Title: Putative E3 ubiquitin-protein ligase UBR7 (Ubr7) in Mus musculus

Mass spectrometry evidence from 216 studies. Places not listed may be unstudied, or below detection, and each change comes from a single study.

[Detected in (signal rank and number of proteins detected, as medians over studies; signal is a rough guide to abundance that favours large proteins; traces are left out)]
• spinal cord stem cell cultures; rank 1400 of 7700 (1 study)
• spermatocytes; rank 1500 of 7000 (1 study)
• blood progenitor cells; rank 1700 of 8300 (1 study)
• pluripotent stem cells; rank 1600 of 7000 (1 study)
• retinal progenitor cells; rank 1400 of 4700 (1 study)
• embryonic stem cells; rank 1500 of 5000 (24 studies, middle half 1300 to 1900)
• neocortex; rank 1600 of 5100 (1 study)
• neuroblastoma tumor; rank 2000 of 8200 (2 studies, 1900 to 2100)
• ML-1 cells; rank 1900 of 7000 (1 study)
• preCFU-E bone marrow progenitors; rank 1500 of 4400 (1 study)
• neural stem cells; rank 1900 of 6000 (2 studies, 1800 to 1900)
• spermatogonia; rank 1900 of 5900 (2 studies, 1600 to 2200)
• gastruloids; rank 1700 of 5000 (1 study)
• round spermatids; rank 1900 of 6100 (2 studies, 1800 to 2100)
• preMegE bone marrow progenitors; rank 1600 of 4200 (1 study)
• spinal cord neural stem cells; rank 1900 of 5400 (1 study)
• MutuDC cells; rank 2100 of 6400 (1 study)
• CGR8 cells; rank 2000 of 6000 (1 study)
• bone marrow pro/pre-B cells; rank 1700 of 4200 (1 study)
• B16-F10 cells; rank 2300 of 7400 (1 study)
• MH22a cells; rank 2100 of 6300 (1 study)
• lymph node T cells; rank 2300 of 7000 (1 study)
• embryo head; rank 2400 of 7400 (1 study)
• activated splenocytes; rank 2000 of 5000 (1 study)
• Th2 cells; rank 2400 of 7200 (2 studies, 1700 to 3100)
• T cells; rank 2400 of 6800 (2 studies, 2200 to 2500)
• anterior presomitic mesoderm; rank 2500 of 7500 (1 study)
• somites; rank 2500 of 7500 (1 study)
• posterior presomitic mesoderm; rank 2500 of 7400 (1 study)
• thymus; rank 2600 of 7800 (3 studies, 1700 to 4300)
• embryonic cerebral cortex; rank 2300 of 6200 (2 studies, 2300 to 2400)
• E0771 cells; rank 2400 of 6000 (1 study)
• naive CD4+ T cells; rank 2100 of 4500 (1 study)
• pre-B cells; rank 1800 of 3000 (2 studies)
• induced regulatory T cells; rank 2000 of 3800 (1 study)
• CD8+ T cells; rank 2700 of 6800 (9 studies, middle half 2500 to 3100)
• B16 cells; rank 2500 of 5600 (1 study)
• CD4+ T cells; rank 2800 of 7100 (7 studies, 2100 to 3500)
• Hoxb8 progenitor cells; rank 2400 of 4800 (1 study)
• forearm bone; rank 2800 of 6400 (1 study)
• pancreatic epithelial cells; rank 2600 of 5400 (1 study)
• femur; rank 2800 of 6200 (1 study)
• BV-2 cells; rank 2800 of 6200 (3 studies, 2500 to 3200)
• testis; rank 2800 of 5900 (7 studies, 1600 to 3600)
• fetal liver HSPCs; rank 2200 of 3800 (1 study)
• late 1-cell embryo; rank 2600 of 5200 (2 studies)
• MII oocytes; rank 2600 of 5200 (3 studies, 1400 to 2700)
• cytotoxic T cells; rank 3000 of 6600 (5 studies, 2700 to 3300)
• cortical neurons; rank 2700 of 5500 (3 studies, 1800 to 4800)
• pelvis; rank 2900 of 6100 (1 study)
• Ba/F3 cells; rank 2700 of 5300 (2 studies, 2500 to 3000)
• muscle stem cells; rank 3100 of 6900 (1 study)
• spleen; rank 3400 of 7900 (6 studies, 1700 to 4400)
• head; rank 2900 of 5800 (1 study)
• lineage-negative bone marrow cells; rank 2400 of 4000 (1 study)
• activated B cells; rank 3400 of 7800 (2 studies, 3200 to 3600)
• N9 microglia; rank 3100 of 6300 (1 study)
• B cells; rank 3200 of 6800 (2 studies, 2700 to 3700)
• bEnd.3 cells; rank 2900 of 5300 (2 studies, 2600 to 3100)
• IMG microglial cells; rank 3500 of 7700 (2 studies, 3000 to 4000)
• C2C12 cells; rank 3100 of 6100 (2 studies, 2200 to 3900)
• natural killer cells; rank 2700 of 4600 (2 studies, 2500 to 2900)
• pancreatic cancer organoids; rank 2900 of 5100 (1 study)
• bone marrow monocytes; rank 2600 of 4200 (1 study)
• embryo; rank 3000 of 5400 (2 studies, 2900 to 3100)
• AML cells; rank 3000 of 5600 (1 study)
• RAW264.7 cells; rank 3200 of 6200 (1 study)
• intestine; rank 3600 of 7800 (2 studies, 2900 to 4400)
• Th17 cells; rank 3200 of 6000 (1 study)
• forebrain excitatory neurons; rank 2800 of 4700 (1 study)
• cortical neurons (Mus musculus with West Nile virus); rank 2900 of 4800 (1 study)
• blastocyst; rank 3000 of 5200 (2 studies, 2700 to 3400)
• NIH-3T3 cells; rank 3200 of 5800 (4 studies, 2500 to 3900)
• Neuro-2a cells; rank 3600 of 7200 (2 studies, 2500 to 4800)
• tenocytes; rank 3300 of 6200 (1 study)
• hematopoietic progenitor cells; rank 3500 of 6600 (1 study)
• spleen B cells; rank 3400 of 5900 (2 studies, 3000 to 3700)
• immortalized bone marrow-derived macrophages; rank 3300 of 5700 (2 studies, 3100 to 3500)
• naive CD8+ T cells; rank 2900 of 4300 (1 study)
• bone marrow; rank 3900 of 7600 (2 studies, 3700 to 4200)
• NSC-34 cells; rank 3600 of 6300 (1 study)
• LLC cells; rank 3400 of 5500 (1 study)
• pancreatic islets; rank 3800 of 7000 (2 studies, 3000 to 4600)
• ovary; rank 3800 of 6900 (2 studies, 3500 to 4100)
• MIN6 cells; rank 4200 of 8300 (1 study)
• lung tumor; rank 3100 of 4400 (1 study)
• colon; rank 4500 of 9400 (2 studies, 4100 to 4900)
• late 2-cell embryo; rank 3300 of 5200 (2 studies, 3300 to 3400)
• bone marrow inflammatory monocytes; rank 3800 of 6700 (1 study)
• mini-oocytes; rank 3700 of 6000 (1 study)
• γδT17 cells; rank 3700 of 6100 (1 study)
• BMA3.1A7 cells; rank 3600 of 5500 (1 study)
• small cell lung cancer cells; rank 3600 of 5700 (1 study)
• cardiac outflow tract; rank 3800 of 6200 (1 study)
• retina; rank 4200 of 7500 (2 studies, 3800 to 4600)
• bone marrow-derived macrophages; rank 4100 of 7100 (4 studies, 2400 to 4500)
• astrocytes; rank 4100 of 6800 (2 studies, 3900 to 4200)
• Hepa 1-6 cells; rank 3900 of 6100 (2 studies, 2600 to 5200)
• microglia; rank 4600 of 8300 (2 studies, 4100 to 5100)
• embryonic fibroblasts; rank 4100 of 6700 (13 studies, middle half 3000 to 4700)
• lung; rank 4400 of 7500 (4 studies, 3500 to 6400)
• primary myoblasts; rank 3900 of 6000 (1 study)
• J774A.1 cells; rank 3900 of 5900 (1 study)
• hippocampus; rank 4500 of 7500 (2 studies, 3400 to 5600)
• liver sinusoidal endothelial cells; rank 4200 of 6500 (1 study)
• cerebral cortex; rank 4400 of 6800 (3 studies, 3700 to 5200)
• striatum; rank 4600 of 7700 (2 studies, 3700 to 5500)
• skeletal muscle; rank 4600 of 7500 (2 studies, 3800 to 5500)
• large intestine; rank 4600 of 7300 (1 study)
• diaphragm; rank 4200 of 6100 (1 study)
• liver; rank 4400 of 6800 (6 studies, 2600 to 5900)
• cortical astrocytes; rank 4400 of 6500 (1 study)
• kidney; rank 4800 of 7500 (2 studies, 4600 to 4900)
• mast cells; rank 4600 of 6600 (1 study)
• fibroblasts; rank 5100 of 7900 (1 study)
• lung fibroblasts; rank 4800 of 7100 (1 study)
• colon epithelial cells; rank 4700 of 6800 (1 study)
• brain; rank 5300 of 7800 (3 studies, 4600 to 5300)
• forebrain; rank 5300 of 7600 (1 study)
• glomeruli; rank 6000 of 9700 (1 study)

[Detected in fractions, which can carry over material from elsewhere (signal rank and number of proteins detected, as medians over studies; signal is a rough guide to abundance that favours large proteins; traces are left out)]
• embryonic stem cells, chromatin; rank 1100 of 5700 (2 studies, 940 to 1200)
• embryonic stem cells, cytosol; rank 990 of 3300 (1 study)
• bone marrow, cytoplasm; rank 2100 of 7300 (1 study)

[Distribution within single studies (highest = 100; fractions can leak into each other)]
• thymus 100, spleen 31
• BV-2 cells 100, microglia 42, cultured microglia 7
• fractions of neural stem cells: cytosol 100, whole 51, nucleus 15

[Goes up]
• primary B cells from mouse lymph nodes, activated in culture | LPS + IL-4 stimulation vs naive | 2.4× (n=3)
• CD19+ B cells sorted from lymph nodes of adult C57BL/6 mice | LPS and IL-4 (24 h) vs naive | 1.6× (n=3)
• B cells purified from lymph nodes of adult C57BL/6 mice | anti-CD40 + IL-4 (40 h) vs naive | 1.6× (n=3)
• B cells purified from lymph nodes of adult C57BL/6 mice | anti-IgM (40 h) vs naive | 1.7× (n=3)
• B cells purified from lymph nodes of adult C57BL/6 mice | anti-IgM + anti-CD40 (40 h) vs naive | 2× (n=3)
• B cells purified from lymph nodes of adult C57BL/6 mice | anti-IgM + anti-CD40 + IL-4 (40 h) vs naive | 1.6× (n=3)
• mouse C3H10T1/2 cells | Acly shRNA knockdown vs control | 1.8× (n=3)
• immortalized mouse embryonic fibroblasts | Clpp knockout vs control, both with non-targeting siRNA | 1.5× (n=3)
• mouse embryonic stem cells (E14TG2a) differentiated towards epiblast-like cells | 72 h of epiblast-like cell induction vs untreated | 1.7× (n=4)
• mouse E14Tg2a embryonic stem cells | epiblast-like stem cells (72 h) vs 2iL ground state | 1.7× (n=3)
• mouse E14Tg2a embryonic stem cells | CHIR99021 only (PD0325901 withdrawn) for 1 day vs 2iL | 1.6× (n=3)
• mouse E14 embryonic stem cells | mTOR inhibitor (48 h) vs untreated | 1.6× (n=3)
• mouse CCE embryonic stem cells | wild-type LSD1 rescue vs Lsd1 knockout | 1.4× (n=4)
• mouse CCE embryonic stem cells | catalytic-mutant LSD1 (A540E/K662A) rescue vs Lsd1 knockout | 1.4× (n=4)
• epiblast-like cells differentiated for 48 h from mouse J1 embryonic stem cells vs naive mouse J1 embryonic stem cells cultured in 2i/LIF | epiblast-like cells (48 h differentiation) vs naive embryonic stem cells, both wild type | 2× (n=3)
• intestinal epithelial cells isolated from the colon of mice | wild-type Citrobacter rodentium infection vs uninfected | 1.5× (n=2)
• liver of male C57BL/6 mice | CCl4 vs olive oil control | 1.5× (n=3)

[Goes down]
• mouse Ba/F3 cells expressing FLT3-ITD with the insertion in the tyrosine kinase domain | quizartinib (24 h) vs untreated | 1.6× (n=4)
• brain of C57BL/6J mice | 4 weeks vs 1 week of age | 2.3× (n=9)
• cultured Kras-driven mouse cancer cells (PMXS vector control line) | 24 h starvation vs untreated | 1.7× (n=3)
• primary CD4+ T cells from mice transduced with an empty vector | CD3/CD28 activation for 24 h vs non-stimulated, empty vector | 1.6× (n=4)
• primary CD4+ T cells from mice transduced with an empty vector | CD3/CD28 activation for 48 h vs non-stimulated, empty vector | 1.6× (n=4)
• decellularized extracellular matrix of colon from mice | DSS colitis day 80 vs healthy | 2.8× (n=5)
• EpCAM+ colonic epithelial cells sorted from distal colon of C57BL/6 mice | C. rodentium-attached vs non-attached cells, wild-type infection at 6 dpi | 1.6× (n=3)
• mouse embryonic fibroblasts and early iPSC colonies during reprogramming with Yamanaka factors | CYLD-deficient vs wild-type, day 4 of reprogramming | 1.6× (n=3)
• 46C mouse embryonic stem cells | 2i + LIF medium vs serum + LIF medium | 1.6× (n=2)
• mouse CCE embryonic stem cells | Lsd1 knockout vs wild type | 1.4× (n=4)
• mouse EPP2 pancreatic cancer cells with doxycycline-induced Cas9 | Ctu1 knockout vs control, both with 50 nM rapamycin | 1.9× (n=5)
• mouse EPP2 pancreatic cancer cells with doxycycline-induced Cas9 | 50 nM rapamycin (40 h) vs DMSO in Ctu1 knockout cells | 2× (n=5)
• mouse embryonic stem cell-derived gastruloids | 48 h vs 0 h | 1.5× (n=3)
• neutrophils differentiated from mouse Hoxb8 cells for 4 days vs mouse Hoxb8 cell-derived progenitors, before differentiation | day 4 neutrophils vs day 0 progenitors, control cells | 7× (n=3)
• immortalized bone-marrow-derived macrophages from mice | Pam3CSK4 (100 ng/mL, 6 h) vs untreated | 3.5× (n=3)
• immortalized bone-marrow-derived macrophages from mice | Pam3CSK4 priming then transfected Kdo2-lipid A vs untreated | 3.4× (n=3)
• kidney of C57BL/6J mice | 4 weeks vs 1 week of age | 2× (n=10)
• quiescent primary lung fibroblasts from mice, grown to confluence in culture | 450 mOsm/l medium vs 350 mOsm/l control, both at 37 °C | 1.4× (n=2)
• macrophages differentiated in culture from mouse Hoxb8 progenitors with M-CSF | LPS (100 ng/ml, 24 h) vs untrained | 1.6× (n=4)
• macrophages differentiated in culture from mouse Hoxb8 progenitors with M-CSF | poly(I:C) (10 µg/ml, 24 h) vs untrained | 1.6× (n=4)
• neocortex lysate of CD-1 mice | E15.5 vs E14 | 1.7× (n=3)
• primary hepatocytes isolated from liver of adult male C57BL/6NTac mice and 2D-cultured vs liver of adult male C57BL/6NTac mice | 24 h 2D culture of primary hepatocytes vs whole liver | 2.9× (n=8)
• RAW264.7-Dox-Cas9 mouse macrophage cells with Cas9 induced by doxycycline | LPS vs untreated, in ROSA control knockout cells | 1.8× (n=3)
• sorted blood reticulocytes of mice | Ypel5 conditional knockout vs wild type | 1.4× (n=3)
• spleen of C57BL/6J mice | 4 weeks vs 1 week of age | 1.7× (n=10)
• testes of adult mice | Mov10l1 conditional knockout vs littermate control | 1.5× (n=5)
• testis of six-week-old male C57 mice | NHWD870 (4 mg/kg, 3 weeks) vs untreated | 1.5× (n=3)
• in vitro polarised CD4+ T cells from spleen and lymph nodes of mice | pathogenic Th2 (TSLP + anti-GITR) vs classical Th2 polarisation, in HDAC1 knockout cells | 1.3× (n=4)

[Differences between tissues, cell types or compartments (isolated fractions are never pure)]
• fractions of E14 mouse embryonic stem cells | nuclear extract vs cytosolic fraction | 17× lower (n=2)
• FACS-sorted cells from mouse embryonic stem cell-derived gastruloids | RFP-positive vs reporter-negative cells | 2.2× lower (n=3)
• mouse neural stem cells | nucleus vs whole cell input | 3.3× lower (n=4)
• mouse neural stem cells | nucleus vs cytosol | 6.6× lower (n=4)
• Mus musculus | thymus vs spleen | 2.8× higher (n=3)

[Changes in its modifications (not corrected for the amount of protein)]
• S263 phosphorylation (UID52023): mouse IB10 embryonic stem cells | 0.1 Gy X-rays vs unirradiated, 0.5 h after irradiation | 1.5× higher (n=6)
• S265 phosphorylation (Q8BU04): mouse embryonic stem cells grown in SILAC medium | etoposide (0.5 µM, 4 h) vs untreated | 1.6× higher (n=2)